Proteome of human LNCaP prostate cancer cells after 48 h of compound T versus DMSO (rows 1–316 of 1898)

LNCaP is an androgen-sensitive prostate adenocarcinoma line whose androgen receptor (AR) signalling depends on the pioneer transcription factor FOXA1. The study examines pharmacological disruption of FOXA1 and FOXA2. Cells were exposed for 48 h to a compound identified only as T, or to the DMSO vehicle, and whole-cell proteomes were compared.

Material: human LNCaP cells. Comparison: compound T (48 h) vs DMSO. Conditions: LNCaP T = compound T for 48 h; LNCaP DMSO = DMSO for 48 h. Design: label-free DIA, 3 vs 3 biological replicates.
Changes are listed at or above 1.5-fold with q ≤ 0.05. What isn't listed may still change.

Of 8049 proteins compared, 758 were higher and 1140 lower in “LNCaP T” than in “LNCaP DMSO”.

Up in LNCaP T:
gene	protein name	fold	same direction in
IFRD1	Interferon-related developmental regulator 1	40-fold	3/3
GDF15	Growth/differentiation factor 15	12-fold	3/3
ZNF324	Zinc finger protein 324A	11-fold	2/2
NEIL3	Endonuclease 8-like 3	9.4-fold	3/3
ATF3	Cyclic AMP-dependent transcription factor ATF-3	8.3-fold	3/3
RGN	Regucalcin	8.1-fold	3/3
SERPINB8	Serpin B8	6.9-fold	3/3
ERN1	Serine/threonine-protein kinase/endoribonuclease IRE1	6.3-fold	3/3
ATXN1	Ataxin-1	6.2-fold	3/3
S100P	Protein S100-P	5.7-fold	3/3
C3	Complement C3	5.4-fold	3/3
CCN1	CCN family member 1	5.3-fold	3/3
LARP6	La-related protein 6	5.2-fold	3/3
MVB12B	Multivesicular body subunit 12B	4.9-fold	2/2
APOE	Apolipoprotein E	4.9-fold	3/3
SQSTM1	Sequestosome-1	4.7-fold	3/3
POSTN	Periostin	4.6-fold	3/3
AP4S1	AP-4 complex subunit sigma-1	4.5-fold	3/3
C4A	Complement C4-A	3.9-fold	3/3
TGOLN2	Trans-Golgi network integral membrane protein 2	3.8-fold	3/3
AKR1C2	Aldo-keto reductase family 1 member C2	3.5-fold	3/3
ANXA2	Annexin A2	3.4-fold	3/3
TMEM267	Transmembrane protein 267	3.4-fold	3/3
SLC35A3	UDP-N-acetylglucosamine transporter	3.3-fold	3/3
LPXN	Leupaxin	3.3-fold	3/3
TMEM14A	Transmembrane protein 14A	3.3-fold	3/3
GRPEL2	GrpE protein homolog 2, mitochondrial	3.3-fold	3/3
TRIM16	Tripartite motif-containing protein 16	3.2-fold	3/3
RAB39B	Ras-related protein Rab-39B	3.2-fold	3/3
RGS3	Regulator of G-protein signaling 3	3.1-fold	3/3
DNAJB9	DnaJ homolog subfamily B member 9	3.1-fold	3/3
MAP1LC3B2/MAP1LC3B	Microtubule-associated protein 1 light chain 3 beta 2	3.1-fold	3/3
MAN1A1	Mannosyl-oligosaccharide 1,2-alpha-mannosidase IA	3-fold	3/3
MIA2	Melanoma inhibitory activity protein 2	2.9-fold	3/3
GCLM	Glutamate--cysteine ligase regulatory subunit	2.9-fold	3/3
GOLT1B	Vesicle transport protein GOT1B	2.8-fold	3/3
JUN	Transcription factor Jun	2.8-fold	3/3
AKR1C3	Aldo-keto reductase family 1 member C3	2.8-fold	3/3
SLC7A11	Cystine/glutamate transporter	2.8-fold	3/3
ANKRD49	Ankyrin repeat domain-containing protein 49	2.8-fold	3/3
SVIL	Supervillin	2.7-fold	3/3
SEPHS2	Selenide, water dikinase 2	2.7-fold	3/3
SLC3A2	Amino acid transporter heavy chain SLC3A2	2.7-fold	3/3
GSN	Gelsolin	2.7-fold	3/3
SLC66A3	Solute carrier family 66 member 3	2.6-fold	3/3
SEC61B	Protein transport protein Sec61 subunit beta	2.6-fold	3/3
DPAGT1	UDP-N-acetylglucosamine--dolichyl-phosphate N-acetylglucosaminephosphotransferase	2.6-fold	3/3
ARHGEF2	Rho guanine nucleotide exchange factor 2	2.6-fold	3/3
GALNT3	Polypeptide N-acetylgalactosaminyltransferase 3	2.6-fold	3/3
SLC66A2	Solute carrier family 66 member 2	2.6-fold	3/3
MMADHC	Cobalamin trafficking protein CblD	2.6-fold	3/3
SELENOF	Selenoprotein F	2.6-fold	3/3
TOMM40L	Mitochondrial import receptor subunit TOM40B	2.6-fold	3/3
FUT1	Galactoside alpha-(1,2)-fucosyltransferase 1	2.6-fold	3/3
SELENOS	Selenoprotein S	2.5-fold	3/3
KDELR1	ER lumen protein-retaining receptor 1	2.5-fold	3/3
ACOT1	Acyl-coenzyme A thioesterase 1	2.5-fold	2/2
TMEM125	Transmembrane protein 125	2.5-fold	3/3
ALDH3A2	Aldehyde dehydrogenase family 3 member A2	2.5-fold	3/3
CLGN	Calmegin	2.5-fold	3/3
TMEM256	Transmembrane protein 256	2.5-fold	3/3
DUSP10	Dual specificity protein phosphatase 10	2.5-fold	3/3
SYPL1	Synaptophysin-like protein 1	2.5-fold	3/3
PLP2	Proteolipid protein 2	2.5-fold	3/3
EXT1	Exostosin-1	2.5-fold	3/3
HACD2	Very-long-chain (3R)-3-hydroxyacyl-CoA dehydratase 2	2.5-fold	3/3
GTPBP2	GTP-binding protein 2	2.4-fold	3/3
GALNT7	N-acetylgalactosaminyltransferase 7	2.4-fold	3/3
TOMM7	Mitochondrial import receptor subunit TOM7 homolog	2.4-fold	3/3
RIT1	GTP-binding protein Rit1	2.4-fold	3/3
DERL2	Derlin-2	2.4-fold	3/3
PCCB	Propionyl-CoA carboxylase beta chain, mitochondrial	2.4-fold	3/3
AKR1C1	Aldo-keto reductase family 1 member C1	2.4-fold	3/3
AKR1B10	Aldo-keto reductase family 1 member B10	2.4-fold	3/3
PRAF2	PRA1 family protein 2	2.4-fold	3/3
CSGALNACT2	Chondroitin sulfate N-acetylgalactosaminyltransferase 2	2.4-fold	3/3
AIG1	Androgen-induced gene 1 protein	2.4-fold	3/3
SLC25A25	Mitochondrial adenyl nucleotide antiporter SLC25A25	2.3-fold	3/3
GBP2	Guanylate-binding protein 2	2.3-fold	3/3
HTD2	Hydroxyacyl-thioester dehydratase type 2, mitochondrial	2.3-fold	3/3
GALNT10	Polypeptide N-acetylgalactosaminyltransferase 10	2.3-fold	3/3
SLC35F6	Solute carrier family 35 member F6	2.3-fold	3/3
CTH	Cystathionine gamma-lyase	2.3-fold	3/3
SYNE3	Nesprin-3	2.3-fold	3/3
HSPA5	Endoplasmic reticulum chaperone BiP	2.3-fold	3/3
VMA21	Vacuolar ATPase assembly integral membrane protein VMA21	2.2-fold	3/3
ALG3	Dol-P-Man:Man(5)GlcNAc(2)-PP-Dol alpha-1,3-mannosyltransferase	2.2-fold	3/3
TM9SF3	Transmembrane 9 superfamily member 3	2.2-fold	3/3
SLC39A7	Zinc transporter SLC39A7	2.2-fold	3/3
MGAT2	Alpha-1,6-mannosyl-glycoprotein 2-beta-N-acetylglucosaminyltransferase	2.2-fold	3/3
STC2	Stanniocalcin-2	2.2-fold	3/3
CPEB4	Cytoplasmic polyadenylation element-binding protein 4	2.2-fold	3/3
SGTB	Small glutamine-rich tetratricopeptide repeat-containing protein beta	2.2-fold	3/3
GALNT4	Polypeptide N-acetylgalactosaminyltransferase 4	2.2-fold	3/3
NCOA7	Nuclear receptor coactivator 7	2.2-fold	3/3
MTFP1	Mitochondrial fission process protein 1	2.2-fold	3/3
MFSD1	Lysosomal dipeptide transporter MFSD1	2.2-fold	3/3
CALCOCO1	Calcium-binding and coiled-coil domain-containing protein 1	2.2-fold	3/3
PAQR3	Progestin and adipoQ receptor family member 3	2.2-fold	3/3
ZFP36	mRNA decay activator protein ZFP36	2.2-fold	3/3
SAMM50	Sorting and assembly machinery component 50 homolog	2.2-fold	3/3
TAPBPL	Tapasin-related protein	2.2-fold	3/3
FICD	Protein adenylyltransferase FICD	2.2-fold	3/3
TMED2	Transmembrane emp24 domain-containing protein 2	2.2-fold	3/3
GALNT2	Polypeptide N-acetylgalactosaminyltransferase 2	2.2-fold	3/3
SLC35C1	GDP-fucose transporter 1	2.2-fold	3/3
VWA5A	von Willebrand factor A domain-containing protein 5A	2.2-fold	3/3
H1-0	Histone H1.0	2.2-fold	3/3
MGAT1	Alpha-1,3-mannosyl-glycoprotein 2-beta-N-acetylglucosaminyltransferase	2.2-fold	3/3
SLC31A1	High affinity copper uptake protein 1	2.2-fold	3/3
TMEM167A	Protein kish-A	2.1-fold	3/3
MAN1B1	Endoplasmic reticulum mannosyl-oligosaccharide 1,2-alpha-mannosidase	2.1-fold	3/3
TMEM43	Transmembrane protein 43	2.1-fold	3/3
APMAP	Adipocyte plasma membrane-associated protein	2.1-fold	3/3
CCDC71L	Coiled-coil domain-containing protein 71L	2.1-fold	3/3
FBXO42	F-box only protein 42	2.1-fold	3/3
NXPE3	NXPE family member 3	2.1-fold	3/3
MEST	Mesoderm-specific transcript homolog protein	2.1-fold	3/3
KRT8	Keratin, type II cytoskeletal 8	2.1-fold	3/3
MAN2A1	Alpha-mannosidase 2	2.1-fold	3/3
SELENOT	Thioredoxin reductase-like selenoprotein T	2.1-fold	3/3
DOLPP1	Dolichyldiphosphatase 1	2.1-fold	3/3
BCAP29	B-cell receptor-associated protein 29	2.1-fold	3/3
MTCH1	Mitochondrial carrier homolog 1	2.1-fold	3/3

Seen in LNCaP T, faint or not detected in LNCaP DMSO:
symbol	name	replicates detected
KSR1	Kinase suppressor of Ras 1	3/3
NOS3	Nitric oxide synthase 3	3/3
LCN2	Neutrophil gelatinase-associated lipocalin	3/3
GPAT3	Glycerol-3-phosphate acyltransferase 3	3/3
GPX3	Glutathione peroxidase 3	3/3
ESPN	Espin	3/3

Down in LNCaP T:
symbol	protein	fold	same direction in
CKS2	Cyclin-dependent kinases regulatory subunit 2	23-fold	2/2
CKS1B	Cyclin-dependent kinases regulatory subunit 1	20-fold	3/3
ASF1B	Histone chaperone ASF1B	19-fold	2/2
MID1IP1	Mid1-interacting protein 1	16-fold	2/2
UBE2C	Ubiquitin-conjugating enzyme E2 C	16-fold	3/3
MRFAP1	MORF4 family-associated protein 1	16-fold	3/3
UBL5	Ubiquitin-like protein 5	13-fold	3/3
TK1	Thymidine kinase, cytosolic	11-fold	3/3
FADS2	Acyl-CoA 6-desaturase	11-fold	3/3
UBE2S	Ubiquitin-conjugating enzyme E2 S	10-fold	3/3
ZWINT	Outer kinetochore KNL1 complex subunit ZWINT	9.7-fold	3/3
TYMS	Thymidylate synthase	9.3-fold	3/3
EIF1	Eukaryotic translation initiation factor 1	9.2-fold	3/3
HELLS	Lymphoid-specific helicase	8.9-fold	3/3
RNF145	RING finger protein 145	8.9-fold	2/2
AR	Androgen receptor	8.5-fold	3/3
LGMN	Legumain	8.5-fold	3/3
ENDOG	Endonuclease G, mitochondrial	7.7-fold	3/3
POMP	Proteasome maturation protein	7.4-fold	3/3
MAGED1	Melanoma-associated antigen D1	7.1-fold	3/3
RNF181	E3 ubiquitin-protein ligase RNF181	7.1-fold	2/2
FAN1	Fanconi-associated nuclease 1	7.1-fold	2/2
RRM2	Ribonucleoside-diphosphate reductase subunit M2	7-fold	3/3
TRPC4AP	Short transient receptor potential channel 4-associated protein	7-fold	2/2
FGFRL1	Fibroblast growth factor receptor-like 1	7-fold	2/2
FANCA	Fanconi anemia group A protein	6.9-fold	3/3
MLPH	Melanophilin	6.8-fold	3/3
PLK1	Serine/threonine-protein kinase PLK1	6.7-fold	3/3
PRAME	Melanoma antigen preferentially expressed in tumors	6.6-fold	3/3
SNX17	Sorting nexin-17	6.6-fold	3/3
SAPCD2	Suppressor APC domain-containing protein 2	6.5-fold	3/3
SGO1	Shugoshin 1	6-fold	3/3
CREB3L4	Cyclic AMP-responsive element-binding protein 3-like protein 4	6-fold	2/2
SIK2	Serine/threonine-protein kinase SIK2	6-fold	3/3
HMGCS1	Hydroxymethylglutaryl-CoA synthase, cytoplasmic	5.8-fold	3/3
CUEDC2	CUE domain-containing protein 2	5.7-fold	2/2
PRELID1	PRELI domain-containing protein 1, mitochondrial	5.7-fold	3/3
NECTIN1	Nectin-1	5.7-fold	3/3
PISD	Phosphatidylserine decarboxylase proenzyme, mitochondrial	5.6-fold	3/3
TCEAL4	Transcription elongation factor A protein-like 4	5.6-fold	3/3
NUSAP1	Nucleolar and spindle-associated protein 1	5.5-fold	3/3
HMG20B	SWI/SNF-related matrix-associated actin-dependent regulator of chromatin subfamily E member 1-related	5.5-fold	3/3
KIF20A	Kinesin-like protein KIF20A	5.5-fold	3/3
ZCCHC2	Zinc finger CCHC domain-containing protein 2	5.4-fold	3/3
EDRF1	Erythroid differentiation-related factor 1	5.4-fold	3/3
AAMP	Angio-associated migratory cell protein	5.3-fold	3/3
MCL1	Induced myeloid leukemia cell differentiation protein Mcl-1	5.3-fold	3/3
MTMR4	Phosphatidylinositol-3,5-bisphosphate 3-phosphatase MTMR4	5.3-fold	3/3
ARMCX5	Armadillo repeat-containing X-linked protein 5	5.3-fold	3/3
RXRA	Retinoic acid receptor RXR-alpha	5.2-fold	3/3
TCAF1	TRPM8 channel-associated factor 1	5.2-fold	3/3
CTNNBIP1	Beta-catenin-interacting protein 1	5.2-fold	3/3
SINHCAF	SIN3-HDAC complex-associated factor	5.2-fold	3/3
RBIS	Ribosomal biogenesis factor	5.2-fold	2/2
CENPE	Centromere-associated protein E	5.2-fold	2/2
LMO4	LIM domain transcription factor LMO4	5.1-fold	3/3
FDFT1	Squalene synthase	5.1-fold	3/3
FADS1	Acyl-CoA (8-3)-desaturase	5-fold	3/3
ABHD2	Monoacylglycerol lipase ABHD2	5-fold	3/3
ROBO1	Roundabout homolog 1	4.9-fold	2/2
SCD	Stearoyl-CoA desaturase	4.9-fold	3/3
TTK	Dual specificity protein kinase TTK	4.9-fold	3/3
GGCX	Vitamin K-dependent gamma-carboxylase	4.8-fold	3/3
ZFAND6	AN1-type zinc finger protein 6	4.7-fold	3/3
ARHGAP19	Rho GTPase-activating protein 19	4.7-fold	3/3
TSR3	18S rRNA aminocarboxypropyltransferase	4.7-fold	3/3
HMGCR	3-hydroxy-3-methylglutaryl-coenzyme A reductase	4.7-fold	3/3
FANCI	Fanconi anemia group I protein	4.6-fold	3/3
TIMELESS	Protein timeless homolog	4.6-fold	3/3
ECT2	Protein ECT2	4.6-fold	3/3
RBM3	RNA-binding protein 3	4.6-fold	3/3
ZIC2	Zinc finger protein ZIC 2	4.6-fold	3/3
PIAS4	E3 SUMO-protein ligase PIAS4	4.5-fold	3/3
TCTN3	Tectonic-3	4.5-fold	3/3
ZNF791	Zinc finger protein 791	4.5-fold	3/3
KLHL9	Kelch-like protein 9	4.5-fold	2/2
RBPMS	RNA-binding protein with multiple splicing	4.5-fold	3/3
CENPF	Centromere protein F	4.5-fold	3/3
MCCC1	Methylcrotonoyl-CoA carboxylase subunit alpha, mitochondrial	4.5-fold	3/3
SUFU	Suppressor of fused homolog	4.5-fold	3/3
TFAP4	Transcription factor AP-4	4.5-fold	2/2
PMS1	PMS1 protein homolog 1	4.4-fold	3/3
BRAT1	Integrator complex assembly factor BRAT1	4.4-fold	3/3
LRR1	Leucine-rich repeat protein 1	4.4-fold	3/3
SPDL1	Protein Spindly	4.4-fold	3/3
SARAF	Store-operated calcium entry-associated regulatory factor	4.3-fold	2/2
CUL7	Cullin-7	4.3-fold	3/3
UHRF1	E3 ubiquitin-protein ligase UHRF1	4.3-fold	3/3
KIF22	Kinesin-like protein KIF22	4.3-fold	3/3
CDK1	Cyclin-dependent kinase 1	4.1-fold	3/3
GATA2	Endothelial transcription factor GATA-2	4.1-fold	3/3
ALPK1	Alpha-protein kinase 1	4.1-fold	2/2
ADGRL1	Adhesion G protein-coupled receptor L1	4.1-fold	3/3
ETNK1	Ethanolamine kinase 1	4-fold	3/3
BIRC5	Baculoviral IAP repeat-containing protein 5	4-fold	2/2
NEO1	Neogenin	4-fold	3/3
GLUL	Glutamine synthetase	4-fold	3/3
TPX2	Targeting protein for Xklp2	3.9-fold	3/3
RACGAP1	Rac GTPase-activating protein 1	3.9-fold	3/3
ABHD18	Protein ABHD18	3.9-fold	3/3
USP22	Ubiquitin carboxyl-terminal hydrolase 22	3.9-fold	3/3
PTPRK	Receptor-type tyrosine-protein phosphatase kappa	3.9-fold	3/3
EIF4EBP2	Eukaryotic translation initiation factor 4E-binding protein 2	3.9-fold	3/3
COX17	Cytochrome c oxidase copper chaperone	3.8-fold	3/3
SPINT2	Kunitz-type protease inhibitor 2	3.8-fold	3/3
GTF2IRD1	General transcription factor II-I repeat domain-containing protein 1	3.8-fold	2/2
FANCD2	Fanconi anemia group D2 protein	3.8-fold	3/3
NKX3-1	Homeobox protein Nkx-3.1	3.8-fold	3/3
DLGAP5	Disks large-associated protein 5	3.8-fold	3/3
SPIN4	Spindlin-4	3.8-fold	2/2
ANTKMT	Adenine nucleotide translocase lysine N-methyltransferase	3.8-fold	3/3
KPNA2	Importin subunit alpha-1	3.8-fold	3/3
ECD	Protein ecdysoneless homolog	3.8-fold	3/3
FAT1	Protocadherin Fat 1	3.8-fold	3/3
LRRC42	Leucine-rich repeat-containing protein 42	3.8-fold	3/3
CFAP97	Cilia- and flagella-associated protein 97	3.8-fold	2/2
DDX11	ATP-dependent DNA helicase DDX11	3.7-fold	3/3
VWA1	von Willebrand factor A domain-containing protein 1	3.7-fold	3/3
RTL8C/RTL8B	Retrotransposon Gag-like protein 8C	3.7-fold	3/3
CCDC28B	Coiled-coil domain-containing protein 28B	3.7-fold	3/3
CEP55	Centrosomal protein of 55 kDa	3.7-fold	3/3
ANLN	Anillin	3.7-fold	3/3
AURKB	Aurora kinase B	3.7-fold	3/3
MORF4L2	Mortality factor 4-like protein 2	3.7-fold	3/3

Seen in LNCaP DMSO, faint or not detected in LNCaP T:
symbol	protein name	replicates detected
MAGEA3	Melanoma-associated antigen 3	3/3
CYREN	Cell cycle regulator of non-homologous end joining	3/3
UBE2T	Ubiquitin-conjugating enzyme E2 T	3/3
TXNIP	Thioredoxin-interacting protein	3/3
NEK6	Serine/threonine-protein kinase Nek6	3/3
GMNN	Geminin	3/3
SPA17	Sperm surface protein Sp17	3/3
CHEK1	Serine/threonine-protein kinase Chk1	3/3
CDC20	Cell division cycle protein 20 homolog	3/3
NARF	Nuclear prelamin A recognition factor	3/3
COA5	Cytochrome c oxidase assembly factor 5	3/3
CCNA2	Cyclin-A2	3/3
MAGEA6	Melanoma-associated antigen 6	3/3
BBLN	Bublin coiled-coil protein	3/3
CRIPT	Cysteine-rich PDZ-binding protein	3/3
CLSPN	Claspin	3/3
AEBP2	Zinc finger protein AEBP2	3/3
MELK	Maternal embryonic leucine zipper kinase	3/3
GUCY1A1	Guanylate cyclase soluble subunit alpha-1	3/3
APEX2	DNA-(apurinic or apyrimidinic site) endonuclease 2	3/3
MAGEF1	Melanoma-associated antigen F1	3/3
NAV2	Neuron navigator 2	3/3
MAGEC2	Melanoma-associated antigen C2	3/3
ALOX15	Polyunsaturated fatty acid lipoxygenase ALOX15	3/3
FBRSL1	Fibrosin-1-like protein	3/3
CEP76	Centrosomal protein of 76 kDa	3/3
AMD1	S-adenosylmethionine decarboxylase proenzyme	3/3
PJA2	E3 ubiquitin-protein ligase Praja-2	3/3
LRP10	Low-density lipoprotein receptor-related protein 10	3/3
SUV39H1	Histone-lysine N-methyltransferase SUV39H1	3/3
SOX9	Transcription factor SOX-9	3/3
IP6K2	Inositol hexakisphosphate kinase 2	3/3
DYNC2I2	Cytoplasmic dynein 2 intermediate chain 2	3/3
MAPK13	Mitogen-activated protein kinase 13	3/3
PSRC1	Proline/serine-rich coiled-coil protein 1	3/3
KNL1	Outer kinetochore KNL1 complex subunit KNL1	3/3
ZFP36L1	mRNA decay activator protein ZFP36L1	3/3
FAM32A	Protein FAM32A	3/3
CNOT8	CCR4-NOT transcription complex subunit 8	3/3
MAP3K6	Mitogen-activated protein kinase kinase kinase 6	3/3
PMM1	Phosphomannomutase 1	3/3
TBC1D16	TBC1 domain family member 16	3/3
SESN3	Sestrin-3	3/3
FEM1B	Protein fem-1 homolog B	3/3
RNF187	E3 ubiquitin-protein ligase RNF187	3/3
ZNRF1	E3 ubiquitin-protein ligase ZNRF1	3/3
PHLDA2	Pleckstrin homology-like domain family A member 2	3/3
IPPK	Inositol-pentakisphosphate 2-kinase	3/3
KIF18B	Kinesin-like protein KIF18B	3/3
ARG1	Arginase-1	3/3
EXO1	Exonuclease 1	3/3
SMIM26	Small integral membrane protein 26	3/3
SGO2	Shugoshin 2	3/3
BCL6	B-cell lymphoma 6 protein	3/3
MAFB	Transcription factor MafB	3/3
ARID5B	AT-rich interactive domain-containing protein 5B	3/3
ZNF107	Zinc finger protein 107	3/3
NDN	Necdin	3/3
PTOV1	Prostate tumor-overexpressed gene 1 protein	3/3
TIFA	TRAF-interacting protein with FHA domain-containing protein A	3/3
PTTG1	Securin	3/3
MPLKIP	M-phase-specific PLK1-interacting protein	3/3

The androgen receptor itself is lower after treatment, as are many S-phase and mitotic proteins (CKS1B, CKS2, TK1, TYMS, RRM2, PLK1, UBE2C), and CCNA2, CDC20 and CHEK1 were not detected in treated cells, which points to a halt in proliferation. Stress markers such as ATF3, GDF15, SQSTM1 and ERN1 rise strongly. The change is broad, so part of it probably reflects the altered cell-cycle distribution and not direct targets of the compound.